## rab14 – Ras-related protein Rab-14 in Danio rerio

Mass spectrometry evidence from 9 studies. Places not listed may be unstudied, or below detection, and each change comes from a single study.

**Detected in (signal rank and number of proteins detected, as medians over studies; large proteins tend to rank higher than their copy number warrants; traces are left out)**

  atrium | rank 890 of 5300 (1 study)
  ventricle | rank 1100 of 5000 (1 study)
  tectum and habenula | rank 440 of 720 (1 study)
  eye | rank 860 of 2700 (1 study)
  embryo | rank 1100 of 3800 (1 study)
  endothelial cells | rank 790 of 2000 (1 study)
  telencephalon | rank 480 of 700 (1 study)
  liver | rank 1400 of 5200 (1 study)
  larval trunk | rank 1500 of 5700 (1 study)
  PAC2 cells | rank 2000 of 6400 (1 study)

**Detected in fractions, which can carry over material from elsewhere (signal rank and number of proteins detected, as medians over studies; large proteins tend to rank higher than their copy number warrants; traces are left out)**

  lens, nucleus | rank 340 of 1500 (1 study)
  lens, cortex | rank 410 of 1600 (1 study)